# Splicing factor, CC1-like (At5g09880) in Arabidopsis thaliana

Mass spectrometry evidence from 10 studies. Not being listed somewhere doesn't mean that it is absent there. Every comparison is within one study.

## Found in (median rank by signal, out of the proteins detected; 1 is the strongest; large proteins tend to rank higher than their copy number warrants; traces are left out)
- seedling; no. 3000 of 6000 (4 studies, 1700 to 3900)
- root; no. 4100 of 6400 (2 studies, 3300 to 4900)

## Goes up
- nitrogen starvation vs control with nitrogen — Arabidopsis thaliana Col-0 plants — 1.7× (n=4)
- nitrogen starvation vs control with nitrogen, in atg7 knockout — Arabidopsis thaliana plants — 1.8× (n=4)
- nitrogen starvation vs control with nitrogen, in atg8 nine-gene mutant — Arabidopsis thaliana plants — 1.8× (n=4)

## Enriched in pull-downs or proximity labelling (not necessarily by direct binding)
- NRPD1-3xFLAG pull-down vs nrpd1-3 mutant without tag — anti-FLAG pull-downs from flowers of Arabidopsis thaliana — 5.2× (n=3)
- ACINUS-TurboID vs TurboID-YFP control — streptavidin pull-downs from 10-day-old Arabidopsis thaliana seedlings — 3× (n=3)
- SR45-TurboID vs TurboID-YFP control — streptavidin pull-downs from 10-day-old Arabidopsis thaliana seedlings — 8.2× (n=3)
- ACINUS-VENUS-TurboID pull-down vs YFP-TurboID control pull-down — anti-GFP pull-downs from total extracts of 10-day-old Arabidopsis thaliana seedlings — 3.2× (n=3)